## Schizosaccharomyces pombe ckb1 – Casein kinase II subunit beta

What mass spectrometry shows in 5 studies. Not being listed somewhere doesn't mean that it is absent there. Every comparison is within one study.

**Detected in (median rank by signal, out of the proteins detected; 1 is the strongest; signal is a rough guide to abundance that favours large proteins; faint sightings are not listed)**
cultured cells  #1400 of 2400 (3 studies, 1100 to 2200)

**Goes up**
phosphate-free medium for 12 h vs before starvation, in Schizosaccharomyces pombe whole-cell lysates: 1.7x
phosphate-free medium for 24 h vs before starvation, in Schizosaccharomyces pombe whole-cell lysates: 2x

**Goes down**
thiamine (4 h, slp1 repression) vs 0 h, in fission yeast p41-nmt1:slp1 cells grown in EMM: 2x (n=4)
thiamine (5 h, slp1 repression) vs 0 h, in fission yeast p41-nmt1:slp1 cells grown in EMM: 2x (n=4)
thiamine (6 h, slp1 repression) vs 0 h, in fission yeast p41-nmt1:slp1 cells grown in EMM: 2x (n=4)

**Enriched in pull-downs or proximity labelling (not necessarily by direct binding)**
GFP-CENP-A (Cnp1) pull-down vs untagged control, in anti-GFP pull-downs of MNase-solubilized chromatin from fission yeast cells: 2.6x (n=4)
Hap2-GFP pull-down vs untagged control, in anti-GFP pull-downs from fission yeast cells: 3.8x (n=3)